## Drosophila melanogaster DNA-directed RNA polymerases I, II, and III subunit RPABC1 (Polr2E)

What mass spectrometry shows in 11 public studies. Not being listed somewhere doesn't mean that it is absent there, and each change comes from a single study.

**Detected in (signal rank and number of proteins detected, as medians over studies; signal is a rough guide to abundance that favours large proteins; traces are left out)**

* S2 cells	rank 890 of 1400 (1 study)
* S2 cells (Drosophila melanogaster with Cricket paralysis virus)	rank 920 of 1400 (1 study)
* prepupa	rank 2500 of 6900 (1 study)
* S2R+ cells	rank 2200 of 4200 (1 study)
* head	rank 3000 of 5800 (2 studies, 2500 to 3500)

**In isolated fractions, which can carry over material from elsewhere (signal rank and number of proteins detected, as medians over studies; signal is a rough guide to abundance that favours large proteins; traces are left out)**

* embryo, nucleus	rank 250 of 3600 (1 study)
* embryo, nuclear matrix	rank 320 of 1300 (1 study)
* Kc167 cells, nucleus	rank 660 of 3600 (1 study)

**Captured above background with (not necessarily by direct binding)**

* Myc::Ecd wild-type pull-down vs mock, in anti-Myc immunoprecipitates from Drosophila melanogaster S2 cells: quantified only in Ecd WT (n=4)
* Myc::Ecd del34 pull-down vs mock, in anti-Myc immunoprecipitates from Drosophila melanogaster S2 cells: quantified only in Ecd del34 (n=4)
* double-stranded ISD vs single-stranded ISD DNA, in nucleic acid affinity pull-downs from lysates of Drosophila melanogaster S2 cells: 6.6x (n=3)
* anti-RPII215 IP vs control IgG IP, untreated cells, in immunoprecipitates from Drosophila melanogaster S2 cells: 5.3x (n=6)
* anti-RPII215 IP from UV-irradiated cells vs control IgG IP, in immunoprecipitates from Drosophila melanogaster S2 cells: 12x (n=6)